# Streptococcus pneumoniae BHN418 in exponential phase: nasal metal ion concentrations versus standard defined medium

The serotype 6B carriage isolate BHN418 was grown to exponential phase in a standard chemically defined medium or in one with metal ion concentrations matched to human nasal fluid. In the nasal-metal medium, manganese and cobalt are set at the detection limit of the nasal measurements. Pneumococci respond to scarce manganese by inducing the PsaABC manganese importer.

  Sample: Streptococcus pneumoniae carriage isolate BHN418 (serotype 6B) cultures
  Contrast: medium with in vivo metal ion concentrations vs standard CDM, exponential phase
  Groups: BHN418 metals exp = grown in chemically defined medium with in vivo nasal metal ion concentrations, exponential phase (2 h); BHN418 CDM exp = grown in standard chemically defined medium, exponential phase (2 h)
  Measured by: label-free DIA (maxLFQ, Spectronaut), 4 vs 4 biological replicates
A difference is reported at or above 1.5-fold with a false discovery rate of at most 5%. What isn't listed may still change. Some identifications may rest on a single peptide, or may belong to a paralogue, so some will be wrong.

Of 1508 proteins tested, 2 were higher and 1 lower in “BHN418 metals exp” than in “BHN418 CDM exp”.

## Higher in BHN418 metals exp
BHN100_00372 (Manganese import ATP-binding protein ScaC): 17-fold, 4/4 agree, q=0.002; BHN100_00374 (Manganese ABC transporter substrate-binding lipoprotein): 13-fold, 4/4 agree, q=0.01.

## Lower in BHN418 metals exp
BHN100_00811 (Petrobactin-binding protein YclQ): 6.1-fold, 4/4 agree, q=0.002.

A handful of proteins pass the test. The manganese importer ATPase ScaC and the manganese-binding lipoprotein are raised, and the petrobactin-binding siderophore protein YclQ is lower.